== rpa34 DNA-directed RNA polymerase I subunit rpa34, Schizosaccharomyces pombe ==

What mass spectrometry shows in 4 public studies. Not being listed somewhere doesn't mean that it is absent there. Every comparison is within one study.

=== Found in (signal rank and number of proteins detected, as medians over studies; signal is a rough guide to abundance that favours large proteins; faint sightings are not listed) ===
cultured cells  #1800 of 3000 (2 studies, 1500 to 2100)

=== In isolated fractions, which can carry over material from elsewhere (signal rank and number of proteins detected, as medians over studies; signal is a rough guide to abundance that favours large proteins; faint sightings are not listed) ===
cultured cells, culture medium  #410 of 2800 (1 study)

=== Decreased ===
phosphate-free medium for 4 h vs before starvation, in Schizosaccharomyces pombe whole-cell lysates: 1.6×
phosphate-free medium for 8 h vs before starvation, in Schizosaccharomyces pombe whole-cell lysates: 1.7×
phosphate-free medium for 12 h vs before starvation, in Schizosaccharomyces pombe whole-cell lysates: 1.8×
phosphate-free medium for 24 h vs before starvation, in Schizosaccharomyces pombe whole-cell lysates: 1.9×
phosphate starvation for 12 h vs phosphate-replete medium, in culture medium of Schizosaccharomyces pombe cells grown in defined synthetic medium for 12 h: 2.2× (n=3)